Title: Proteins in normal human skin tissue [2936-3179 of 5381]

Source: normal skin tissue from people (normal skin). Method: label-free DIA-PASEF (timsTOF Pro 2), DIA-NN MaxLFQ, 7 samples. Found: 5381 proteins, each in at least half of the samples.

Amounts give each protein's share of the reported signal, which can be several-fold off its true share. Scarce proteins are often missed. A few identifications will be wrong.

Receptor-type tyrosine-protein phosphatase F (PTPRF): 42 ppm; Protein mono-ADP-ribosyltransferase PARP9 (PARP9): 42 ppm; Coiled-coil domain-containing protein 124 (CCDC124): 42 ppm, detected in 6 of 7; Interferon regulatory factor 3 (IRF3): 42 ppm, detected in 6 of 7; Nexilin (NEXN): 42 ppm; Small ribosomal subunit protein uS10m (MRPS10): 42 ppm, detected in 6 of 7; GRIP1-associated protein 1 (GRIPAP1): 42 ppm; Serine/threonine-protein phosphatase 2A 56 kDa regulatory subunit delta isoform (PPP2R5D): 42 ppm; Proline-, glutamic acid- and leucine-rich protein 1 (PELP1): 42 ppm; Adenylosuccinate lyase (ADSL): 42 ppm; Major facilitator superfamily domain-containing protein 10 (MFSD10): 42 ppm; Protein Hikeshi (HIKESHI): 42 ppm; Ubiquitin-conjugating enzyme E2 R2 (UBE2R2): 42 ppm; Alpha-N-acetylglucosaminidase (NAGLU): 42 ppm; Adenosine 5'-monophosphoramidase HINT3 (HINT3): 42 ppm, detected in 6 of 7; Conserved oligomeric Golgi complex subunit 7 (COG7): 42 ppm; Rho guanine nucleotide exchange factor 10-like protein (ARHGEF10L): 42 ppm; Trafficking protein particle complex subunit 4 (TRAPPC4): 41 ppm, detected in 6 of 7; Uveal autoantigen with coiled-coil domains and ankyrin repeats (UACA): 41 ppm; Esterase OVCA2 (OVCA2): 41 ppm, detected in 5 of 7; Metalloproteinase inhibitor 1 (TIMP1): 41 ppm; E3 ubiquitin-protein ligase CHIP (STUB1): 41 ppm; Large ribosomal subunit protein bL9m (MRPL9): 41 ppm; Protein farnesyltransferase subunit beta (FNTB): 41 ppm; HLA class I histocompatibility antigen, alpha chain E (HLA-E): 41 ppm; AP-3 complex subunit sigma-1 (AP3S1): 41 ppm; 28S rRNA (cytosine(4447)-C(5))-methyltransferase (NOP2): 41 ppm; Large ribosomal subunit protein mL46 (MRPL46): 41 ppm, detected in 6 of 7; 7-dehydrocholesterol reductase (DHCR7): 41 ppm, detected in 6 of 7.
Haloacid dehalogenase-like hydrolase domain-containing 5 (HDHD5): 41 ppm; Metalloproteinase inhibitor 2 (TIMP2): 41 ppm, detected in 6 of 7; Mitochondrial import inner membrane translocase subunit TIM44 (TIMM44): 41 ppm; E3 ubiquitin-protein ligase ARIH1 (ARIH1): 41 ppm; Golgin subfamily A member 2 (GOLGA2): 41 ppm; Translation initiation factor eIF2B subunit gamma (EIF2B3): 41 ppm; Paired amphipathic helix protein Sin3a (SIN3A): 41 ppm; Zinc finger RNA-binding protein (ZFR): 41 ppm; Superkiller complex protein 3 (SKIC3): 41 ppm; Anaphase-promoting complex subunit 7 (ANAPC7): 41 ppm; Rootletin (CROCC): 41 ppm; Ethanolamine-phosphate cytidylyltransferase (PCYT2): 41 ppm; Bone marrow stromal antigen 2 (BST2): 41 ppm; Cyclin-dependent kinase 5 (CDK5): 41 ppm; Vacuolar protein sorting-associated protein 18 homolog (VPS18): 41 ppm, detected in 6 of 7; Structural maintenance of chromosomes flexible hinge domain-containing protein 1 (SMCHD1): 41 ppm; ATP-dependent Clp protease proteolytic subunit, mitochondrial (CLPP): 41 ppm; Plasma alpha-L-fucosidase (FUCA2): 41 ppm; Nuclear pore complex protein Nup214 (NUP214): 41 ppm; Collagen alpha-1(V) chain (COL5A1): 41 ppm; Anthrax toxin receptor 1 (ANTXR1): 41 ppm, detected in 6 of 7; Acyl-coenzyme A diphosphatase NUDT19 (NUDT19): 41 ppm; Protein phosphatase methylesterase 1 (PPME1): 41 ppm, detected in 6 of 7; Serine/threonine-protein kinase A-Raf (ARAF): 41 ppm; Dehydrogenase/reductase SDR family member 11 (DHRS11): 41 ppm, detected in 6 of 7; Delta(14)-sterol reductase LBR (LBR): 41 ppm; Leukocyte immunoglobulin-like receptor subfamily B member 5 (LILRB5): 41 ppm; Myb-binding protein 1A (MYBBP1A): 41 ppm; Solute carrier family 67 member A1 (SLC67A1): 41 ppm.
Large ribosomal subunit protein mL43 (MRPL43): 41 ppm; [Pyruvate dehydrogenase (acetyl-transferring)] kinase isozyme 3, mitochondrial (PDK3): 41 ppm; Ribosomal RNA small subunit methyltransferase NEP1 (EMG1): 41 ppm; PAT complex subunit CCDC47 (CCDC47): 40 ppm; BAG family molecular chaperone regulator 5 (BAG5): 40 ppm; Cytochrome b-245 light chain (CYBA): 40 ppm, detected in 6 of 7; Translation initiation factor IF-2, mitochondrial (MTIF2): 40 ppm; UDP-glucose 4-epimerase (GALE): 40 ppm; Thiopurine S-methyltransferase (TPMT): 40 ppm, detected in 6 of 7; Contactin-1 (CNTN1): 40 ppm; Man(5)GlcNAc(2)-PP-dolichol translocation protein RFT1 (RFT1): 40 ppm; Haptoglobin-related protein (HPR): 40 ppm, detected in 6 of 7; Transmembrane emp24 domain-containing protein 1 (TMED1): 40 ppm, detected in 6 of 7; ATP-binding cassette sub-family F member 2 (ABCF2): 40 ppm; Apoptosis regulator BAX (BAX): 40 ppm; WD repeat-containing protein 70 (WDR70): 40 ppm; Guanine nucleotide-binding protein G(i) subunit alpha-3 (GNAI3): 40 ppm; U4/U6 small nuclear ribonucleoprotein Prp4 (PRPF4): 40 ppm; Phosphatidylinositol-glycan-specific phospholipase D (GPLD1): 40 ppm; Pirin (PIR): 40 ppm; Sister chromatid cohesion protein PDS5 homolog B (PDS5B): 40 ppm; High affinity immunoglobulin epsilon receptor subunit gamma (FCER1G): 40 ppm, detected in 5 of 7; Spartin (SPART): 40 ppm; TIP41-like protein (TIPRL): 40 ppm; Kinesin-like protein KIF1B (KIF1B): 40 ppm, detected in 6 of 7; 1-acyl-sn-glycerol-3-phosphate acyltransferase epsilon (AGPAT5): 40 ppm, detected in 6 of 7; Selenide, water dikinase 1 (SEPHS1): 40 ppm; Protein S100-A3 (S100A3): 40 ppm, detected in 6 of 7; Ultra-long-chain fatty acid omega-hydroxylase (CYP4F22): 40 ppm, detected in 6 of 7.
Calpain-7 (CAPN7): 40 ppm; Probable E3 ubiquitin-protein ligase IRF2BPL (IRF2BPL): 40 ppm; Spectrin alpha chain, erythrocytic 1 (SPTA1): 40 ppm; Phospholipid scramblase 3 (PLSCR3): 40 ppm; COMM domain-containing protein 5 (COMMD5): 40 ppm, detected in 6 of 7; NAD kinase 2, mitochondrial (NADK2): 40 ppm; Peptide-N(4)-(N-acetyl-beta-glucosaminyl)asparagine amidase (NGLY1): 40 ppm; Endonuclease G, mitochondrial (ENDOG): 40 ppm; BRISC and BRCA1-A complex member 1 (BABAM1): 40 ppm; Biogenesis of lysosome-related organelles complex 1 subunit 1 (BLOC1S1): 40 ppm, detected in 6 of 7; Eukaryotic translation initiation factor 2D (EIF2D): 40 ppm; FERM, ARHGEF and pleckstrin domain-containing protein 1 (FARP1): 40 ppm; Four and a half LIM domains protein 3 (FHL3): 40 ppm, detected in 6 of 7; Cytoplasmic protein NCK2 (NCK2): 40 ppm, detected in 6 of 7; Pinin (PNN): 40 ppm; Glucosamine 6-phosphate N-acetyltransferase (GNPNAT1): 40 ppm; Brefeldin A-inhibited guanine nucleotide-exchange protein 2 (ARFGEF2): 40 ppm, detected in 6 of 7; Alpha-synuclein (SNCA): 40 ppm; Neurofilament light polypeptide (NEFL): 40 ppm; BMP-2-inducible protein kinase (BMP2K): 40 ppm; Golgi resident protein GCP60 (ACBD3): 40 ppm; DEP domain-containing mTOR-interacting protein (DEPTOR): 40 ppm, detected in 6 of 7; Echinoderm microtubule-associated protein-like 1 (EML1): 40 ppm; Alpha-L-iduronidase (IDUA): 40 ppm, detected in 6 of 7; NBAS subunit of NRZ tethering complex (NBAS): 39 ppm; Oxysterol-binding protein-related protein 8 (OSBPL8): 39 ppm, detected in 6 of 7; Sequestosome-1 (SQSTM1): 39 ppm; Methylglutaconyl-CoA hydratase, mitochondrial (AUH): 39 ppm; DENN domain-containing protein 10 (DENND10): 39 ppm.
RILP-like protein 1 (RILPL1): 39 ppm, detected in 6 of 7; DNA-directed RNA polymerases I and III subunit RPAC1 (POLR1C): 39 ppm; Raftlin (RFTN1): 39 ppm; Protein arginine N-methyltransferase 5 (PRMT5): 39 ppm; UBX domain-containing protein 4 (UBXN4): 39 ppm; E3 ubiquitin-protein ligase DTX3L (DTX3L): 39 ppm; Cytosolic phospholipase A2 zeta (PLA2G4F): 39 ppm, detected in 6 of 7; Transcription elongation factor A protein 1 (TCEA1): 39 ppm; Uncharacterized protein C6orf132 (C6orf132): 39 ppm; Properdin (CFP): 39 ppm; Aminoacylase-1 (ACY1): 39 ppm; Threonine--tRNA ligase, mitochondrial (TARS2): 39 ppm; Ubiquitin-like protein ISG15 (ISG15): 39 ppm; Leucine-rich repeat and calponin homology domain-containing protein 1 (LRCH1): 39 ppm, detected in 6 of 7; Interferon-induced transmembrane protein 3 (IFITM3): 39 ppm; DBH-like monooxygenase protein 1 (MOXD1): 39 ppm, detected in 6 of 7; Cilia- and flagella-associated protein 20 (CFAP20): 39 ppm, detected in 6 of 7; Glycerol kinase (GK): 39 ppm; Xaa-Arg dipeptidase (PM20D2): 39 ppm; Complement factor H-related protein 5 (CFHR5): 39 ppm, detected in 6 of 7; 5'-deoxynucleotidase HDDC2 (HDDC2): 39 ppm; Zinc finger protein-like 1 (ZFPL1): 39 ppm, detected in 6 of 7; Protein FAM3C (FAM3C): 39 ppm; SWI/SNF-related matrix-associated actin-dependent regulator of chromatin subfamily B member 1 (SMARCB1): 39 ppm; Tumor necrosis factor receptor superfamily member 5 (CD40): 39 ppm, detected in 6 of 7; Proteasomal ATPase-associated factor 1 (PAAF1): 39 ppm; Carbonic anhydrase 3 (CA3): 39 ppm, detected in 6 of 7; Lipid droplet-regulating VLDL assembly factor AUP1 (AUP1): 39 ppm; Immunoglobulin heavy variable 3-15 (IGHV3-15): 39 ppm, detected in 6 of 7.
F-box-like/WD repeat-containing protein TBL1XR1 (TBL1XR1): 39 ppm; DNA replication licensing factor MCM6 (MCM6): 39 ppm, detected in 6 of 7; ATPase WRNIP1 (WRNIP1): 39 ppm; Kinesin light chain 4 (KLC4): 39 ppm; Sushi repeat-containing protein SRPX2 (SRPX2): 39 ppm, detected in 6 of 7; GTP-binding protein 1 (GTPBP1): 39 ppm; ATP-dependent RNA helicase SUPV3L1, mitochondrial (SUPV3L1): 39 ppm; Vacuolar fusion protein CCZ1 homolog B (CCZ1B/CCZ1): 39 ppm; Translocation protein SEC63 homolog (SEC63): 39 ppm; Protein odr-4 homolog (ODR4): 39 ppm; Metastasis-associated protein MTA1 (MTA1): 39 ppm; Rho-related GTP-binding protein RhoB (RHOB): 39 ppm; Monoglyceride lipase (MGLL): 39 ppm; Phosphatidylinositol-3,5-bisphosphate 3-phosphatase MTMR6 (MTMR6): 39 ppm; Rho guanine nucleotide exchange factor 17 (ARHGEF17): 39 ppm; Disks large-associated protein 4 (DLGAP4): 38 ppm; YLP motif-containing protein 1 (YLPM1): 38 ppm; Rab3 GTPase-activating protein catalytic subunit (RAB3GAP1): 38 ppm; Protein NOXP20 (FAM114A1): 38 ppm; Uroporphyrinogen decarboxylase (UROD): 38 ppm; Metaxin-1 (MTX1): 38 ppm; Exosome RNA helicase MTR4 (MTREX): 38 ppm, detected in 6 of 7; Probable ATP-dependent RNA helicase DDX47 (DDX47): 38 ppm; Plexin-A1 (PLXNA1): 38 ppm; Ubiquitin carboxyl-terminal hydrolase 15 (USP15): 38 ppm; Histone-binding protein RBBP7 (RBBP7): 38 ppm, detected in 6 of 7; Neurogenic locus notch homolog protein 2 (NOTCH2): 38 ppm; General transcription factor 3C polypeptide 3 (GTF3C3): 38 ppm, detected in 6 of 7; Dolichyl-phosphate beta-glucosyltransferase (ALG5): 38 ppm.
Ubiquitin-conjugating enzyme E2 Q1 (UBE2Q1): 38 ppm, detected in 6 of 7; Syntaxin-binding protein 2 (STXBP2): 38 ppm, detected in 6 of 7; Lethal(2) giant larvae protein homolog 1 (LLGL1): 38 ppm; GSK3B-interacting protein (GSKIP): 38 ppm, detected in 6 of 7; Ataxin-3 (ATXN3): 38 ppm, detected in 6 of 7; Large ribosomal subunit protein uL13m (MRPL13): 38 ppm, detected in 5 of 7; V-type proton ATPase 116 kDa subunit a 3 (TCIRG1): 38 ppm; Immunoglobulin kappa variable 1-39 (IGKV1-39/IGKV1D-39): 38 ppm, detected in 6 of 7; E3 ubiquitin-protein ligase LRSAM1 (LRSAM1): 38 ppm; Dynactin subunit 5 (DCTN5): 38 ppm, detected in 6 of 7; Protocadherin Fat 2 (FAT2): 38 ppm; HLA class II histocompatibility antigen, DQ beta 1 chain (HLA-DQB1): 38 ppm, detected in 6 of 7; Carnitine O-acetyltransferase (CRAT): 38 ppm; Torsin-1A-interacting protein 2 (TOR1AIP2): 38 ppm; COMM domain-containing protein 9 (COMMD9): 38 ppm; Small ribosomal subunit protein uS5m (MRPS5): 38 ppm; Acetyl-coenzyme A synthetase, cytoplasmic (ACSS2): 38 ppm; Protein O-glucosyltransferase 1 (POGLUT1): 38 ppm; Mitochondrial import receptor subunit TOM22 homolog (TOMM22): 38 ppm; cGMP-dependent protein kinase 1 (PRKG1): 38 ppm; Bis(monoacylglycero)phosphate synthase CLN5 (CLN5): 38 ppm; Protein IMPACT (IMPACT): 38 ppm; ATP-dependent RNA helicase DHX29 (DHX29): 38 ppm, detected in 6 of 7; Large ribosomal subunit protein eL33 (RPL35A): 38 ppm, detected in 5 of 7; c-Myc-binding protein (MYCBP): 38 ppm; U4/U6.U5 tri-snRNP-associated protein 1 (SART1): 38 ppm; GTPase IMAP family member 5 (GIMAP5): 38 ppm; Protein EFR3 homolog A (EFR3A): 38 ppm; Ceramide synthase 3 (CERS3): 38 ppm, detected in 5 of 7.
Mannosyl-oligosaccharide 1,2-alpha-mannosidase IA (MAN1A1): 38 ppm; Lysosomal dipeptide transporter MFSD1 (MFSD1): 38 ppm; [Pyruvate dehydrogenase [acetyl-transferring]]-phosphatase 1, mitochondrial (PDP1): 38 ppm, detected in 6 of 7; Transducin beta-like protein 2 (TBL2): 37 ppm; STARD3 N-terminal-like protein (STARD3NL): 37 ppm, detected in 6 of 7; Adrenodoxin, mitochondrial (FDX1): 37 ppm; DNA replication licensing factor MCM5 (MCM5): 37 ppm; Cyclin-G-associated kinase (GAK): 37 ppm; PALM2-AKAP2 fusion protein (PALM2AKAP2): 37 ppm, detected in 6 of 7; Ribosomal protein uL30-like (RPL7L1): 37 ppm, detected in 6 of 7; Mannose-6-phosphate isomerase (MPI): 37 ppm, detected in 6 of 7; FK506-binding protein 15 (FKBP15): 37 ppm; Tight junction protein 2 (TJP2): 37 ppm; Methylmalonic aciduria type A protein, mitochondrial (MMAA): 37 ppm; Opioid growth factor receptor (OGFR): 37 ppm; Tyrosine-protein kinase Yes (YES1): 37 ppm; Oxysterol-binding protein-related protein 11 (OSBPL11): 37 ppm; C-terminal-binding protein 2 (CTBP2): 37 ppm; Fetuin-B (FETUB): 37 ppm; E3 ubiquitin-protein ligase HECTD3 (HECTD3): 37 ppm, detected in 6 of 7; Keratin, type II cytoskeletal 1b (KRT77): 37 ppm, detected in 5 of 7; 5'-3' exoribonuclease 1 (XRN1): 37 ppm; Activating signal cointegrator 1 complex subunit 2 (ASCC2): 37 ppm, detected in 6 of 7; Methylmalonyl-CoA epimerase, mitochondrial (MCEE): 37 ppm; Disintegrin and metalloproteinase domain-containing protein 17 (ADAM17): 37 ppm; Dystrobrevin alpha (DTNA): 37 ppm; Endoplasmic reticulum membrane protein complex subunit 7 (EMC7): 37 ppm; Kynureninase (KYNU): 37 ppm, detected in 5 of 7; Casein kinase II subunit alpha' (CSNK2A2): 37 ppm, detected in 6 of 7.
Methylthioribose-1-phosphate isomerase (MRI1): 37 ppm; Plasminogen receptor (KT) (PLGRKT): 37 ppm, detected in 6 of 7; Factor VII-activating protease (HABP2): 37 ppm, detected in 6 of 7; Ankyrin repeat domain-containing protein 22 (ANKRD22): 37 ppm, detected in 5 of 7; CD2 antigen cytoplasmic tail-binding protein 2 (CD2BP2): 37 ppm; CUB domain-containing protein 1 (CDCP1): 37 ppm, detected in 6 of 7; Periaxin (PRX): 37 ppm, detected in 5 of 7; Serine/threonine-protein phosphatase 2B catalytic subunit beta isoform (PPP3CB): 37 ppm; F-actin-uncapping protein LRRC16A (CARMIL1): 37 ppm; TRPM8 channel-associated factor 2 (TCAF2): 37 ppm; GTPase KRas (KRAS): 37 ppm, detected in 6 of 7; Immunoglobulin kappa variable 1-17 (IGKV1-17): 37 ppm, detected in 6 of 7.